Sus scrofa Uncharacterized protein (ABCA9)

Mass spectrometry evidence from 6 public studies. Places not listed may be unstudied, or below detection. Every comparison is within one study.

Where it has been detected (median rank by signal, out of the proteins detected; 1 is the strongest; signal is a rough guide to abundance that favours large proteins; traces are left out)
• longissimus dorsi muscle; no. 1300 of 5100 (1 study)
• airway leukocytes; no. 1100 of 2400 (1 study)
• left atrium; no. 1800 of 5200 (1 study)
• right atrium; no. 1800 of 5200 (1 study)
• lung; no. 2000 of 4600 (1 study)
• right ventricle; no. 2400 of 5000 (1 study)
• left ventricle; no. 2400 of 5000 (1 study)
• lung; no. 2800 of 6100 (1 study)
• pancreas; no. 4500 of 6900 (1 study)